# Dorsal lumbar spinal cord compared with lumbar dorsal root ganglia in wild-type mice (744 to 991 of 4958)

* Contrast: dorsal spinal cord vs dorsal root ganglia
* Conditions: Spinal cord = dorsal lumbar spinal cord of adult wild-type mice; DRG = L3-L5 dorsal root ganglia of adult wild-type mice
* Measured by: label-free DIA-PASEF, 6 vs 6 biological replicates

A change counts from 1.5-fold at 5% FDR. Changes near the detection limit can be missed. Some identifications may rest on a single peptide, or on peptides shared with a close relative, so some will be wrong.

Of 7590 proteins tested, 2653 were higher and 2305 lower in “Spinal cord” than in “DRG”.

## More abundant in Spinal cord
Gene,Fold change
Syngr1,7.5-fold
Nudt18,7.5-fold
Hdac5,7.4-fold
Dnajc27,7.3-fold
Atp6v0a1,7.3-fold
Bend6,7.3-fold
Dpp10/Dpp6,7.3-fold
Tspan7,7.2-fold
Pars2,7.2-fold
Pak3,7.2-fold
Nadk2,7.2-fold
Iglon5,7.2-fold
Eif2b1,7.1-fold
Ston2,7.1-fold
Gprc5b,7.1-fold
Mtfp1,7.1-fold
Aars2,7-fold
Slc4a3,7-fold
Sh3gl2,7-fold
Cfap54,7-fold
Pm20d1,7-fold
Fxyd6,6.9-fold
Cntn2,6.9-fold
Kcnab3,6.9-fold
Exoc2,6.8-fold
Nptn,6.8-fold
Igsf8,6.8-fold
Dyrk1a,6.8-fold
Pnck,6.8-fold
Tst,6.8-fold
Ptpn23,6.7-fold
Elmod1,6.6-fold
Kcnj10,6.6-fold
Padi2,6.6-fold
Sik3,6.6-fold
Sema4a,6.5-fold
Adss1,6.5-fold
Fn3k,6.5-fold
Arfgap1,6.5-fold
Stxbp1,6.5-fold
Iqcb1,6.4-fold
Gpr37l1,6.4-fold
Daam2,6.4-fold
S1pr1,6.4-fold
Atcay,6.3-fold
Kcnip3,6.3-fold
Atp6v0d1,6.3-fold
Dync2h1,6.3-fold
Ahi1,6.3-fold
Dnmt1,6.2-fold
Rps6ka1,6.2-fold
Cox4i2,6.2-fold
Grik2,6.2-fold
Dlg2,6.2-fold
Nbea,6.2-fold
Cdip1,6.1-fold
Copg1/Copg2,6.1-fold
Nmral1,6.1-fold
Gpt,6.1-fold
Bphl,6.1-fold
Nebl,6.1-fold
Tmc7,6-fold

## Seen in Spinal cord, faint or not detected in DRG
Symbol,Replicates detected
Lrrtm2,6/6
Rnaseh2a,5/6
Dlgap2,6/6
Enpp2,6/6
Noct,6/6
Slc1a1,6/6
Igsf21,6/6
Unc5c,5/6
Mks1,5/6
Lmtk2,6/6
Syt10/Syt3/Syt6/…,6/6
Ankrd34b,6/6
Tenm4,6/6
Lrp1b,6/6
Chrm2,6/6
Tmem94,6/6
Dbh,6/6
Cntnap4,6/6
Kcnd3,6/6
Neto2,6/6
Gls2,6/6
Ccnb1,6/6
Morc4,5/6
Gprin3,6/6
Slitrk4,6/6
Shank3,6/6
Syndig1,6/6
Dixdc1,6/6
Cfap300,5/6
Adrbk2,6/6
Sdhaf2,6/6
Ppl,5/6
Selenow,6/6
Adgra1,6/6
Kif26a,5/6
Rwdd2a,6/6
Ca10,6/6
Gabra5,6/6
Ajap1,6/6
Zdhhc9,6/6
Ebf3,6/6
Oprm1,5/6
Rspry1,6/6
Ttpal,6/6
Usp54,6/6
Asb7,5/6
Fgfr3,6/6
Grm4,6/6
Kcna3,6/6
Prelid3a,6/6
Kcnip1/Kcnip4,6/6
Pak5,6/6
Matn4,6/6
Kcnj3,6/6
Cacng3,6/6
Plppr1,6/6
Myh6,5/6
Slc1a6,6/6
Ecel1,6/6
Fam171b,6/6
Hrh1,6/6
Lrrtm3,6/6

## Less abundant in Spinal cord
Symbol,Fold change
Poglut3,6-fold
Tap1,5.9-fold
Serpind1,5.9-fold
Nucb2,5.9-fold
Rtf2,5.9-fold
Itih4,5.8-fold
Brap,5.8-fold
Slc25a24,5.8-fold
Epdr1,5.8-fold
Fstl1,5.8-fold
Slit1,5.7-fold
Uck2,5.7-fold
S100a10,5.7-fold
Stat6,5.7-fold
Hmgb2,5.7-fold
Sts,5.7-fold
Tm7sf2,5.6-fold
Serping1,5.6-fold
Ptgr1,5.6-fold
Tsen34,5.6-fold
Ahsg,5.5-fold
Anxa1,5.5-fold
Ctps2,5.5-fold
Sdf2l1,5.5-fold
Galk2,5.5-fold
Krtcap2,5.4-fold
Rps27l,5.4-fold
Kank2,5.4-fold
Lrch3,5.4-fold
Emc9,5.4-fold
Aimp1,5.3-fold
Prrc1,5.3-fold
Ptms,5.3-fold
Elavl4,5.3-fold
C5,5.2-fold
Cbr2,5.2-fold
C3,5.2-fold
Pxn,5.2-fold
Usp6nl,5.2-fold
Cfb,5.2-fold
Rps23,5.2-fold
Trim36,5.2-fold
Flnb,5.2-fold
Ap4s1,5.2-fold
Lipt2,5.2-fold
Trim25,5.2-fold
Gga3,5.2-fold
Pak1ip1,5.1-fold
Dennd4b,5.1-fold
Trarg1,5.1-fold
Nucks1,5.1-fold
Ssh3,5.1-fold
Pum3,5.1-fold
Gbp2,5-fold
Tax1bp3,5-fold
Scin,5-fold
Tpm2,5-fold
Plp2,5-fold
Lrrc59,5-fold
Gbp5,5-fold
Tbc1d9/Tbc1d9b,5-fold
Tmem87b,5-fold

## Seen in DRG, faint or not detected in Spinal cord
Symbol,Replicates detected
Spice1,6/6
Thbd,6/6
Usp48,6/6
Slc47a1,6/6
Maz,5/6
Derl2,6/6
Efemp2,6/6
Ston1,6/6
Ppic,6/6
Clec10a,6/6
Tgfbr2,6/6
Fbln1,6/6
Klkb1,6/6
Cxadr,6/6
Crebbp,6/6
Cd163,6/6
Cyb561d2,6/6
Fbln2,6/6
Golm1,6/6
H2-Aa,6/6
Ebf1,6/6
Dicer1,6/6
Ust,6/6
Nab2,6/6
Ntrk1,6/6
Stk11ip,6/6
Podn,6/6
Znf706,6/6
Pstpip2,5/6
Sh3d19,6/6
Rfc4,6/6
Dcaf13,6/6
Ramac,6/6
Glt8d1,6/6
Gpx8,6/6
Chp2,6/6
Nuak1,6/6
Cd74,6/6
Fgl2,6/6
Yap1,6/6
Selenop,6/6
Svil,6/6
F10,6/6
Erbb3,6/6
C9,6/6
Slc2a6,5/6
Riok3,6/6
Egfl8,6/6
Isl2,6/6
Arl6ip6,6/6
Tmem209,6/6
Cnnm4,6/6
Sema3b,6/6
Pfkfb4,6/6
Galnt5,6/6
Mfsd5,5/6
Col2a1,6/6
Rhobtb3,6/6
Tmem144,6/6
Arhgap19,6/6
Gnl2,6/6
Camp,6/6